Title: Sec24a – Protein transport protein Sec24A in Mus musculus

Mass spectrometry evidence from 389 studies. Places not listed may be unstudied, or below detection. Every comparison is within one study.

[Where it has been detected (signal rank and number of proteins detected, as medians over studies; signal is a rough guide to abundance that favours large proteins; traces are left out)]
• pancreas  no. 690 of 7000 (3 studies, 370 to 1900)
• sublingual gland  no. 840 of 3900 (1 study)
• Paneth cells (Mus musculus with Salmonella enterica)  no. 960 of 4600 (1 study)
• liver  no. 1000 of 4800 (85 studies, middle half 890 to 1300)
• Paneth cells  no. 1000 of 4600 (1 study)
• submandibular gland  no. 970 of 3900 (1 study)
• kidney tubules  no. 1200 of 6100 (2 studies, 830 to 1600)
• lung fibroblasts  no. 1300 of 7100 (1 study)
• ileum  no. 1400 of 6100 (1 study)
• jejunum  no. 1400 of 5400 (3 studies, 1200 to 1700)
• small intestine  no. 1500 of 6000 (2 studies)
• MIN6 cells  no. 1800 of 8300 (1 study)
• hepatocytes  no. 1200 of 3900 (5 studies, 830 to 2700)
• forebrain excitatory neurons  no. 1400 of 4700 (1 study)
• proximal colon  no. 1500 of 5900 (1 study)
• pericytes  no. 1400 of 5000 (1 study)
• B16-F10 cells  no. 1800 of 7400 (1 study)
• lacrimal gland  no. 810 of 1500 (1 study)
• colon (Mus musculus with Citrobacter rodentium)  no. 1500 of 4700 (1 study)
• distal colon  no. 1700 of 6000 (1 study)
• MH22a cells  no. 1800 of 6300 (1 study)
• mIMCD3 cells  no. 1600 of 5400 (1 study)
• small intestine epithelium  no. 1500 of 4200 (2 studies, 1100 to 1800)
• primary hepatocytes  no. 1600 of 4900 (2 studies, 1000 to 2200)
• embryo head  no. 2000 of 7400 (1 study)
• calvarial osteoblasts  no. 1700 of 4800 (1 study)
• B16 cells  no. 1900 of 5600 (1 study)
• CLU177 cells  no. 1600 of 4100 (1 study)
• alveolar macrophages  no. 1600 of 4000 (1 study)
• muscle stem cells  no. 2200 of 6900 (1 study)
• AML12 cells  no. 1700 of 4100 (3 studies, 1600 to 2500)
• iKras PDAC cells  no. 1900 of 5100 (1 study)
• intestinal organoids  no. 1900 of 5300 (2 studies)
• induced regulatory T cells  no. 1600 of 3800 (1 study)
• embryonic fibroblasts  no. 2100 of 6400 (19 studies, middle half 1800 to 2600)
• cancer-associated fibroblasts  no. 2000 of 5500 (1 study)
• ML-1 cells  no. 2200 of 7000 (1 study)
• gastruloids  no. 1900 of 5000 (1 study)
• embryo  no. 2100 of 5700 (1 study)
• colon epithelium (Mus musculus with Citrobacter rodentium)  no. 2200 of 6300 (1 study)
• spinal cord neural stem cells  no. 2000 of 5400 (1 study)
• epididymal white adipose tissue  no. 2300 of 6200 (3 studies, 2200 to 3800)
• bEnd.3 cells  no. 2100 of 5300 (2 studies, 1800 to 2400)
• cardiac outflow tract  no. 2300 of 6200 (1 study)
• intestine  no. 2300 of 6000 (4 studies, 1700 to 2700)
• fibroblasts  no. 2400 of 6400 (2 studies, 1600 to 3100)
• colon epithelial cells  no. 2200 of 5800 (4 studies, 1900 to 2800)
• neocortex  no. 2200 of 5100 (1 study)
• pancreatic islets  no. 2600 of 7200 (4 studies, 1300 to 3400)
• cortical astrocytes  no. 2400 of 6500 (1 study)
• granulosa cells  no. 1700 of 3200 (1 study)
• cultured microglia  no. 2600 of 7000 (1 study)
• LM3 cells  no. 2300 of 5800 (1 study)
• N9 microglia  no. 2500 of 6300 (1 study)
• reprogrammed hepatocytes  no. 1900 of 3800 (1 study)
• tenocytes  no. 2500 of 6200 (1 study)
• hepatoma cells  no. 2900 of 8600 (1 study)
• MPC3 cells  no. 1600 of 2500 (1 study)
• LLC cells  no. 2300 of 5500 (1 study)
• visceral adipose tissue  no. 3000 of 8700 (1 study)
• subcutaneous adipose tissue  no. 3000 of 8700 (1 study)
• podocytes  no. 2700 of 7400 (1 study)
• bone marrow-derived macrophages  no. 2500 of 6300 (6 studies, 1300 to 3300)
• cytotoxic T cells  no. 2600 of 6600 (5 studies, 2400 to 2800)
• activated B cells  no. 2800 of 7800 (2 studies, 2500 to 3200)
• stomach  no. 2900 of 7700 (3 studies, 2700 to 3000)
• NIH-3T3 cells  no. 2500 of 5700 (5 studies, 1900 to 2800)
• Th2 cells  no. 2800 of 7200 (2 studies, 2500 to 3100)
• kidney  no. 2500 of 5800 (19 studies, middle half 2100 to 2900)
• KPK cells  no. 2000 of 3700 (1 study)
• preosteoclasts  no. 2500 of 5600 (1 study)
• nucleus pulposus  no. 2200 of 4300 (1 study)
• IMG microglial cells  no. 3000 of 7700 (2 studies, 2300 to 3600)
• NSC-34 cells  no. 2700 of 6300 (1 study)
• cerebellum  no. 2800 of 6600 (5 studies, 2200 to 3900)
• cortical neurons (Mus musculus with West Nile virus)  no. 2400 of 4800 (1 study)
• retina  no. 2800 of 6700 (4 studies, 1800 to 4300)
• head  no. 2700 of 5800 (1 study)
• primary myoblasts  no. 2700 of 6000 (1 study)
• activated CD4+ T cells  no. 2400 of 4600 (2 studies, 1900 to 2900)
• lymph node fibroblastic reticular cells  no. 1900 of 2800 (1 study)
• brown adipose tissue  no. 2700 of 6000 (5 studies, 2700 to 3100)
• glomeruli  no. 3500 of 9700 (1 study)
• astrocytes  no. 3000 of 6800 (2 studies, 1600 to 4300)
• ovary  no. 3000 of 6900 (2 studies, 2200 to 3800)
• cecum  no. 2400 of 4200 (1 study)
• NCU10K cells  no. 2200 of 3600 (1 study)
• γδT17 cells  no. 2900 of 6100 (1 study)
• RAW264.7 cells  no. 2700 of 5300 (3 studies, 2600 to 3100)
• hippocampal neurons  no. 3200 of 7300 (2 studies, 2700 to 3600)
• dorsal root ganglion  no. 3300 of 7900 (3 studies, 2700 to 3500)
• spinal cord macrophages  no. 3400 of 8400 (1 study)
• gastric epithelial cells  no. 2500 of 4400 (1 study)
• colon  no. 2600 of 4800 (7 studies, 1900 to 3600)
• Ba/F3 cells  no. 2700 of 5300 (2 studies, 2400 to 3000)
• spleen  no. 3400 of 8100 (7 studies, 2000 to 4400)
• KP-1 cells  no. 2300 of 3600 (1 study)
• inhibitory forebrain neurons  no. 2300 of 3800 (1 study)
• forebrain  no. 3300 of 7600 (1 study)
• adipose tissue  no. 3100 of 6500 (1 study)
• forepaw  no. 2200 of 3500 (1 study)
• thalamus  no. 3600 of 8800 (1 study)
• Hepa 1-6 cells  no. 3400 of 7800 (1 study)
• CD8+ T cells  no. 3200 of 6900 (8 studies, middle half 2800 to 3700)
• nucleus accumbens  no. 2800 of 5400 (1 study)
• embryonic stem cells  no. 2800 of 5300 (19 studies, middle half 2700 to 3300)
• T-cell blasts  no. 2500 of 4100 (1 study)
• embryonic cerebral cortex  no. 3100 of 6200 (2 studies, 2800 to 3300)
• testis  no. 3200 of 6600 (6 studies, 1500 to 4100)
• heart  no. 2900 of 5400 (6 studies, 1500 to 3900)
• immortalized bone marrow-derived macrophages  no. 2900 of 5400 (2 studies, 2600 to 3100)
• large intestine  no. 3400 of 7300 (1 study)
• sciatic nerve  no. 3300 of 7000 (3 studies, 1500 to 3900)
• small cell lung cancer cells  no. 3000 of 5700 (1 study)
• gonadal white adipocytes  no. 3500 of 7600 (1 study)
• thoracic aorta  no. 3600 of 7900 (1 study)
• skin fibroblasts  no. 3000 of 5400 (1 study)
• Th17 cells  no. 3200 of 6000 (1 study)
• C2C12 cells  no. 3500 of 7200 (1 study)
• tendon  no. 2500 of 3600 (1 study)
• lung  no. 3300 of 6500 (12 studies, middle half 3100 to 3600)
• Pfa1 cells  no. 2600 of 4100 (1 study)
• intestinal epithelial cells  no. 3600 of 7300 (1 study)
• pancreatic epithelial cells  no. 3100 of 5400 (1 study)
• kidney glomerulus  no. 4000 of 8800 (1 study)
• liver sinusoidal endothelial cells  no. 3400 of 6500 (1 study)
• gonadal adipose tissue  no. 3400 of 6400 (1 study)
• CGR8 cells  no. 3300 of 6000 (1 study)
• hippocampus  no. 3500 of 6600 (9 studies, middle half 2700 to 4200)
• Neuro-2a cells  no. 3600 of 7200 (2 studies, 2500 to 4800)
• peritoneal macrophages  no. 3500 of 6800 (1 study)
• BV-2 cells  no. 3400 of 6200 (3 studies, 3300 to 3600)
• primary neurons  no. 4100 of 9200 (1 study)
• pluripotent stem cells  no. 3600 of 7000 (1 study)
• lung tumor  no. 3200 of 5500 (1 study)
• bone marrow  no. 3800 of 7600 (2 studies, 3500 to 4100)
• microglia  no. 3700 of 7200 (4 studies, 3000 to 4000)
• cerebral cortex  no. 3700 of 7000 (3 studies, 3500 to 4400)
• paw skin  no. 3700 of 6900 (2 studies, 3200 to 4100)
• skeletal muscle  no. 3600 of 6500 (3 studies, 2600 to 3800)
• cortical neurons  no. 3500 of 6200 (4 studies, 2500 to 3800)
• thymus  no. 4000 of 7900 (2 studies, 3200 to 4800)
• blood myeloid cells  no. 3500 of 6000 (1 study)
• sperm  no. 2900 of 4200 (1 study)
• T cells  no. 3900 of 7400 (1 study)
• immortalized macrophages  no. 3200 of 4900 (1 study)
• right atrium  no. 3400 of 5500 (2 studies, 3000 to 3800)
• pancreatic cancer cells  no. 3800 of 7100 (1 study)
• macrophages  no. 3400 of 5500 (2 studies, 3100 to 3700)
• heart left ventricle  no. 3300 of 5100 (1 study)
• lung adenocarcinoma cells  no. 3400 of 5500 (1 study)
• cortex  no. 3800 of 6700 (1 study)
• liver-recruited macrophages  no. 3200 of 4600 (1 study)
• C2C12 myotubes  no. 3400 of 5400 (2 studies, 2200 to 4700)
• splenic red pulp macrophages  no. 3700 of 6400 (1 study)
• brain  no. 3800 of 6700 (18 studies, middle half 3200 to 4300)
• anterior presomitic mesoderm  no. 4100 of 7500 (1 study)
• spermatocytes  no. 4000 of 7000 (1 study)
• BMA3.1A7 cells  no. 3600 of 5500 (1 study)
• MutuDC cells  no. 3900 of 6400 (1 study)
• somites  no. 4200 of 7500 (1 study)
• blood progenitor cells  no. 4400 of 8300 (1 study)
• CD4+ T cells  no. 3900 of 6600 (4 studies, 2900 to 4800)
• posterior presomitic mesoderm  no. 4200 of 7400 (1 study)
• spermatogonia  no. 4200 of 7300 (1 study)
• left atrium  no. 3500 of 5300 (2 studies, 3400 to 3600)
• mast cells  no. 4000 of 6600 (1 study)
• subcutaneous white adipose tissue  no. 3800 of 6100 (3 studies, 2800 to 4800)
• MEF cells  no. 3500 of 5100 (1 study)
• spinal cord stem cell cultures  no. 4300 of 7700 (1 study)
• E0771 cells  no. 3900 of 6000 (1 study)
• prefrontal cortex  no. 4000 of 6300 (2 studies, 3500 to 4500)
• round spermatids  no. 4300 of 7000 (1 study)
• J774A.1 cells  no. 3900 of 5900 (1 study)
• striatum  no. 4700 of 7800 (3 studies, 2600 to 4900)
• B cells  no. 4500 of 7200 (2 studies, 4400 to 4600)

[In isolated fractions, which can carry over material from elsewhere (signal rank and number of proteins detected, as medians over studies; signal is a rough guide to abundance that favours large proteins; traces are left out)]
• T-cell blasts, exosomes  no. 260 of 3100 (1 study)
• liver, extracellular matrix  no. 290 of 2800 (1 study)
• liver, nuclear extract  no. 710 of 6500 (1 study)
• T-cell blasts, T-cell immunological synaptosomes  no. 530 of 3300 (1 study)
• intestinal organoids, mitochondria  no. 520 of 2700 (1 study)
• liver, cytoplasm  no. 880 of 6600 (1 study)
• brain and spinal cord, myelin  no. 730 of 4400 (1 study)
• retina, membranes  no. 790 of 4200 (1 study)
• liver, post-nuclear supernatant  no. 860 of 3800 (1 study)
• stem cells, chromatin  no. 1300 of 4600 (1 study)

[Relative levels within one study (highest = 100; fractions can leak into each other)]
• liver 100, kidney 42, brain 23
• liver 100, kidney 42, brain 27
• liver 100, small intestine 93, stomach 45, kidney 42, down to lung 25
• dorsal root ganglion 100, paw skin 65, dorsal spinal cord 60, sciatic nerve 43
• fractions of neural stem cells: cytosol 100, whole 84, nucleus 49
• fractions of 4T1 cells: large extracellular vesicles 100, 2800 g pellet 66, blebbisomes 58, small extracellular vesicles 56, down to motile vesicles 14

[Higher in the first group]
• primary B cells from mouse lymph nodes, activated in culture | LPS + IL-4 stimulation vs naive | 16x (n=3)
• primary B cells from mouse lymph nodes | activated vs naive | 2.1x (n=3)
• CD19+ B cells sorted from lymph nodes of adult C57BL/6 mice | LPS and IL-4 (24 h) vs naive | 1.7x (n=3)
• splenic CD23+ B cells from mice, purified and stimulated in vitro | TLR9 ligand added vs none, in wild-type B cells stimulated with anti-IgM and anti-CD40 | 1.4x (n=4)
• splenic CD23+ B cells from mice, purified and stimulated in vitro | TLR9 ligand added vs none, in Rock1 knockout B cells stimulated with anti-IgM and anti-CD40 | 1.4x (n=4)
• C2C12 mouse myotubes | sorafenib vs DMSO | 1.8x (n=3)
• CD8+ T cells from wild-type mice | CD3/CD28 stimulation for 48 h vs not stimulated, Foxk1 knockout | 1.9x (n=4)
• cultured mouse cells with mutant ZNG1 vs cultured mouse cells with wild-type ZNG1 | ZNG1 mutant vs wild type, both with Beng50 | 1.7x (n=4)
• heart of young mice | cardiac-specific Cox10 knockout vs wild type | 1.4x (n=5)
• mini-gut organoids grown from mouse Lgr5+ intestinal stem cells in Matrigel | differentiated enterocyte-like state (Wnt inhibition with IWP-2) vs crypt-like state (Wnt stimulation with CHIR99021) | 3.6x (n=3)
• mini-gut organoids grown in Matrigel from mouse Lgr5+ intestinal stem cells | differentiated (Wnt inhibition, IWP-2) vs crypt-like (Wnt stimulation, CHIR99021) | 3.7x (n=3)
• mitochondria isolated from liver of adult C3H/HeJ mice | DEN-induced tumor vs saline-treated liver | 2.5x (n=8)
• mitochondria isolated from liver of adult C3H/HeJ mice | DEN-induced tumor vs nontumor tissue of DEN-treated mice | 2.5x (n=9)
• mouse NIH-3T3 fibroblasts | valinomycin with oleic acid vs valinomycin alone | quantified only in Valinomycin + oleic acid (n=3)
• pancreatic islets of female mice | beta-cell Vps41 knockout vs floxed control | 1.5x (n=3)
• sorted blood reticulocytes of mice | Ypel5 conditional knockout vs wild type | 1.4x (n=3)
• visceral white adipose tissue of adult male C57BL/6 mice | high-fat diet vs control diet | 1.7x (n=6)
• visceral white adipose tissue of adult male C57BL/6 mice | high-fat diet in low responders vs control diet | 1.5x (n=6)

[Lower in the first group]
• primary B cells from mouse lymph nodes, activated in culture | rapamycin vs no rapamycin, both with anti-IgM + anti-CD40 + IL-4 | 1.6x (n=3)
• B cells purified from lymph nodes of adult C57BL/6 mice | anti-CD40 (40 h) vs naive | 2.3x (n=3)
• EpCAM+ colonic epithelial cells sorted from distal colon of C57BL/6 mice | wild-type C. rodentium-attached cells (6 dpi) vs uninfected | 1.4x (n=3)
• EpCAM+ colonic epithelial cells sorted from distal colon of C57BL/6 mice | CRM12 C. rodentium-attached cells (6 dpi) vs uninfected | 1.7x (n=3)
• epiblast-like cells differentiated for 48 h from mouse J1 embryonic stem cells vs naive mouse J1 embryonic stem cells cultured in 2i/LIF | epiblast-like cells (48 h differentiation) vs naive embryonic stem cells, both wild type | 2.9x (n=3)
• mouse embryonic stem cell-derived gastruloids | 120 h vs 0 h | 1.5x (n=3)
• mouse embryonic stem cell-derived gastruloids | 96 h vs 0 h | 1.6x (n=3)
• heart tissue of mice | heterozygous Chchd10 mutant knock-in vs wild type | 1.3x (n=4)
• kidney of adult mice | unilateral ureteral obstruction vs sham operation | 1.9x (n=5)
• liver of mice fed a choline-deficient, L-amino acid-defined, high-fat diet | CGI-58 ASO vs control ASO, both on CDAHFD | 1.6x (n=6)
• cytoplasmic fraction of livers from 3-month-old C57BL/6 mice | hepatocyte-specific Atg7 knockout vs control | 1.5x
• quiescent primary lung fibroblasts from mice, grown to confluence in culture | 32 °C vs 37 °C, both in 350 mOsm/l medium | 1.3x (n=2)
• cultured primary mouse mast cells | IgE and IL-4 vs untreated | 2x (n=4)
• sciatic nerve of C57BL/6J mice | 14-week-old vs 4-week-old females | 1.9x (n=3)

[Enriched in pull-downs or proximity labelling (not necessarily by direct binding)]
• chromatin immunoprecipitates from formaldehyde-crosslinked liver of C57BL/6N mice | CLOCK pull-down vs IgG control, ZT7 | 2.2x (n=4)

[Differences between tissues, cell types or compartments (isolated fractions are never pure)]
• extracellular vesicles from mouse 4T1 breast cancer cells | MoVes vs small EVs | 3.5x lower (n=3)
• extracellular vesicles from mouse 4T1 breast cancer cells | MoVes vs large EVs | 7.9x lower (n=3)
• Mus musculus | dorsal spinal cord vs dorsal root ganglia | 1.6x lower (n=6)
• Mus musculus | kidney vs brain | 1.8x higher (n=2)
• Mus musculus | kidney vs brain | 1.5x higher (n=2)
• Mus musculus nuclear extract | kidney vs liver, ZT4 | 4.3x lower (n=3)
• Mus musculus nuclear extract | kidney vs liver, ZT7 | 3.4x lower (n=3)
• Mus musculus nuclear extract | kidney vs liver, ZT10 | 4.2x lower (n=3)
• Mus musculus | liver vs brain | 4.4x higher (n=2)
• Mus musculus | liver vs brain | 3.7x higher (n=2)
• Mus musculus nuclear extract | lung vs liver, ZT7 | 8.5x lower (n=3)
• Mus musculus nuclear extract | lung vs liver, ZT10 | 12x lower (n=3)
• mouse neural stem cells | nucleus vs whole cell input | 1.8x lower (n=4)
• mouse neural stem cells | nucleus vs cytosol | 2.1x lower (n=4)
• Mus musculus T-cell blasts | TIS vs parental cell lysate | 24x higher (n=3)
• Mus musculus T-cell blasts | exosomes vs parental cell lysate | 100x higher (n=3)
• Mus musculus T-cell blasts | TIS vs parental cell lysate | 16x higher (n=3)

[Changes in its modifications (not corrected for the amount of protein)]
• T227 phosphorylation (Q3U2P1): liver of mice | long-acting glucagon analogue vs vehicle, chow diet | 2.3x lower (n=4)